**Free fatty acids in cecal content of uncolonized C57BL/6 mice**

Cecal contents were taken from wild-type C57BL/6 mice on a chow diet that had not been colonized with Tritrichomonas musculis, a commensal protozoan of the mouse gut. Lipids were extracted and the free fatty acids were converted to methyl esters with trimethylsilyl diazomethane for targeted GC-MS. The study asked whether the protozoan releases free polyunsaturated fatty acids, especially arachidonic acid, into the gut lumen, where arachidonic acid can feed the 5-lipoxygenase and leukotriene B4 pathway.

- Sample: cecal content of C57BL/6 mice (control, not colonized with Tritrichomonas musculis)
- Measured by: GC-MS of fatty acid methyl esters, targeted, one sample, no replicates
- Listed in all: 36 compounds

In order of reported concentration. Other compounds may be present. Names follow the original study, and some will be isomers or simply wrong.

1. Linoleic acid
2. Palmitic acid
3. Oleic acid
4. Stearic acid
5. Vaccenic acid
6. Behenic acid
7. Arachidic acid
8. Lignoceric acid
9. FA 18:3
10. Arachidonic acid
11. Palmitoleic acid
12. Gondoic acid
13. Myristic acid
14. Heptadecanoic acid
15. Docosahexaenoic acid
16. Tricosanoic acid
17. Pentadecanoic acid
18. Dihomo-gamma-linolenic acid
19. Heneicosanoic acid
20. Erucic acid
21. Nervonic acid
22. Eicosapentaenoic acid
23. Nonadecenoic acid
24. Eicosadienoic acid
25. Adrenic acid
26. Brassidic acid
27. FA 15:1
28. Docosapentaenoic acid
29. Myristoleic acid
30. gamma-Linolenic acid
31. Linoelaidic acid
32. Eicosenoic acid
33. Tridecanoic acid
34. Decanoic acid
35. FA 17:1
36. Octanoic acid

Linoleic, palmitic and oleic acids lead the list, a mix typical of plant-oil-based chow passing through the gut. Vaccenic acid is unusually prominent, consistent with its production by gut bacteria. Long- and very-long-chain saturated acids such as behenic, arachidic and lignoceric acids also appear above arachidonic acid.